Saccharomyces cerevisiae Phosphatidylinositol transfer protein PDR16 (PDR16)

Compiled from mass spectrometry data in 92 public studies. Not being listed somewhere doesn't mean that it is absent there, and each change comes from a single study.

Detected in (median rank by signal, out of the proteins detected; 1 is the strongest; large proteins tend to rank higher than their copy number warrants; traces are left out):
* cultured cells; no. 850 of 3200 (74 studies, middle half 670 to 1100)
* meiotic cells; no. 940 of 2600 (1 study)
* colonies; no. 1300 of 2500 (1 study)

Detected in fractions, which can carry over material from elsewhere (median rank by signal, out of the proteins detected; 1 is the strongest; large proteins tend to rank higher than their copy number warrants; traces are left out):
* cultured cells, vacuoles; no. 110 of 1600 (4 studies, 100 to 170)
* cultured cells, nucleus; no. 330 of 3400 (2 studies, 240 to 420)
* cultured cells, 12,000 g pellet; no. 370 of 3600 (1 study)
* cultured cells, crude membranes; no. 370 of 3500 (1 study)
* cultured cells, 24,000 g pellet; no. 400 of 3400 (1 study)
* cultured cells, 6,000 g pellet; no. 540 of 4000 (1 study)
* cultured cells, vacuolar membrane; no. 450 of 2600 (1 study)
* cultured cells, mitochondria; no. 620 of 3000 (3 studies, 590 to 940)
* cultured cells, 78,000 g pellet; no. 620 of 2800 (1 study)
* cultured cells, 1,000 g pellet; no. 740 of 3900 (1 study)
* cultured cells, insoluble fraction; no. 760 of 3200 (2 studies)
* cultured cells, 3,000 g pellet; no. 840 of 3900 (1 study)
* cultured cells, chromatin; no. 1200 of 4300 (2 studies, 1000 to 1300)

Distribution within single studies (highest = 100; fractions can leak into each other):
* fractions of cultured cells: crude membranes 100, whole 59, carbonate-washed membranes 27, ER membranes, Rtn1 immunoisolation 27
* fractions of cultured cells: 30 kDa filter retentate 100, 100 kDa filter retentate 60, 50 kDa filter retentate 37
* fractions of cultured cells: 12,000 g pellet 100, 6,000 g pellet 89, 24,000 g pellet 84, 1,000 g pellet 60, down to cytosol 9

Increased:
* soluble fraction of Saccharomyces cerevisiae cultures; 37 °C for 30 min then recovery at 25 °C vs 25 °C: 2.3x (n=3)
* Saccharomyces cerevisiae cells grown in synthetic complete glucose medium; ups1Δ vs wild type: 2.2x (n=4)

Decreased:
* Saccharomyces cerevisiae chemostat cultures at dilution rate 0.2 per hour; nitrogen limitation (C/N 50) vs carbon limitation: 1.3x (n=2)
* Saccharomyces cerevisiae BY4741 cells grown in YPD; tif51A-3 eIF5A mutant vs wild-type, both at 25°C: 1.6x (n=3)
* whole-cell lysates of W303 yeast expressing V5-Pdr3; Su9 presequence-Mge1 vs native Mge1, both under PSD1 overexpression stress: 1.6x (n=3)

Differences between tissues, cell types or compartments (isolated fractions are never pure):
* Saccharomyces cerevisiae cells expressing Elo3 bait grown in SCD complete medium; Elo3-isolated ER membranes vs whole cell lysate: 2.4x lower (n=3)
* Saccharomyces cerevisiae cells expressing Rtn1 bait grown in SCD complete medium; Rtn1-isolated ER membranes vs whole cell lysate: 2.4x lower (n=3)

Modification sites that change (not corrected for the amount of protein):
* S346 phosphorylation (P53860): Saccharomyces cerevisiae cells grown in SD medium; 8 days of starvation vs exponential growth, both untreated: 5x higher (n=3)
* S346 phosphorylation (P53860): Saccharomyces cerevisiae cells grown in SD medium; heat shock vs exponential growth, both untreated: 4.7x higher (n=3)
* S346 phosphorylation (P53860): Saccharomyces cerevisiae wild-type cells grown in synthetic dextrose complete medium; nitrogen starvation vs exponential growth, wild type: 2.4x higher (n=6)
* S348 phosphorylation (P53860): Saccharomyces cerevisiae wild-type cells grown in synthetic dextrose complete medium; nitrogen starvation vs exponential growth, wild type: 2x higher (n=6)
* S348 and/or T350 phosphorylation (P53860): Saccharomyces cerevisiae BY4741 and GAL1-PPZ1 strain cells grown on raffinose and shifted to galactose; Ppz1 overexpression vs wild type, 240 min in galactose: 7x higher (n=4)
* S349 phosphorylation (P53860): Saccharomyces cerevisiae cells grown in SD medium; 8 days of starvation vs exponential growth, both untreated: 6.6x higher (n=3)
* S349 phosphorylation (P53860): Saccharomyces cerevisiae cells grown in SD medium; heat shock vs exponential growth, both untreated: 5.2x higher (n=3)
* S349 phosphorylation (P53860): Saccharomyces cerevisiae wild-type cells grown in synthetic dextrose complete medium; nitrogen starvation vs exponential growth, wild type: 1.7x higher (n=6)
* S70 phosphorylation (P53860): Saccharomyces cerevisiae cells grown in SD medium; heat shock vs exponential growth, both untreated: quantified only in heat shock untreated (n=3)
* T350 phosphorylation (P53860): Saccharomyces cerevisiae cells grown in SD medium; PKA inhibitor vs untreated, in exponential growth: 3.8x higher (n=3)
* T350 phosphorylation (P53860): Saccharomyces cerevisiae cells grown in SD medium; 8 days of starvation vs exponential growth, both untreated: 39x higher (n=3)
* T350 phosphorylation (P53860): Saccharomyces cerevisiae cells grown in SD medium; heat shock vs exponential growth, both untreated: 7.8x higher (n=3)
* T350 phosphorylation (P53860): Saccharomyces cerevisiae wild-type cells grown in synthetic dextrose complete medium; nitrogen starvation vs exponential growth, wild type: 1.6x higher (n=6)
* T350 phosphorylation (P53860): Saccharomyces cerevisiae BY4741 cells; starvation vs exponential growth: 2.2x higher (n=2)